Proteins co-purifying with tagged Ctr9L from whole adult Drosophila melanogaster

Ctr9L is a testis-specific paralog of Ctr9, a core subunit of the Polymerase Associated Factor 1 complex (PAF1C). PAF1C travels with RNA polymerase II and helps regulate transcription elongation and termination. Ctr9L belongs to a germline version of the complex (tPAF) that acts at spermatocyte-specific genes. Flies carrying a FLAG-tagged Ctr9L knock-in were ground whole, and anti-FLAG immunoprecipitates were compared with those from flies expressing a FLAG-V5-GFP protein with a nuclear localization signal.

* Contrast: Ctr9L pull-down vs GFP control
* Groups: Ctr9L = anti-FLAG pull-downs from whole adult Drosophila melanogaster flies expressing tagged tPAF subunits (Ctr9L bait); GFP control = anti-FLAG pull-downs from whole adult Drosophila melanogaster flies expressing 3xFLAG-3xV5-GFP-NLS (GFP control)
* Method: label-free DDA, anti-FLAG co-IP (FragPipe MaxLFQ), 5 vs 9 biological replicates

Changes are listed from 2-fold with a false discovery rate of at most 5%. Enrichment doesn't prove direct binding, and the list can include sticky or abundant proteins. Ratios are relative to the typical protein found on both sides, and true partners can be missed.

Of 679 proteins tested, 14 were enriched.

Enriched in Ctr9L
gene	name	fold_change	replicates_agreeing
Hrb98DE	Heterogeneous nuclear ribonucleoprotein A1	4.8-fold	5/5
bel	ATP-dependent RNA helicase bel	4.2-fold	5/5
dctr9	Uncharacterized protein	3.7-fold	5/5
Dmel\CG5726	RE28271p	3.4-fold	5/5
CG14500	RE45003p	3-fold	5/5
RpL13	Large ribosomal subunit protein eL13	2.9-fold	5/5
wcy	WW domain-containing adapter protein with coiled-coil homolog	2.8-fold	5/5
CG1622	Pre-mRNA-splicing factor 38	2.8-fold	5/5
MsrA	Peptide methionine sulfoxide reductase	2.6-fold	5/5
jp	GH28348p	2.6-fold	4/4
Dmel\CG9775	RE74585p	2.4-fold	5/5
RpL8	Large ribosomal subunit protein uL2	2.2-fold	5/5

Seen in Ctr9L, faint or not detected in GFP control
gene	protein_name	replicates_detected
Ciz1	Ciz1 zinc finger protein, isoform A	4/5
Cdc73L	AT02754p	5/5

Cdc73L, a paralog of the PAF1C subunit Cdc73 and another tPAF member, was detected only with the Ctr9L bait. The enrichment of canonical Ctr9 (dctr9) could partly reflect peptides shared with its paralog. Several RNA-binding proteins and ribosomal proteins, such as Hrb98DE, bel and RpL13, are also enriched and may bind indirectly through RNA; because the lysate is from whole flies, testis proteins are heavily diluted.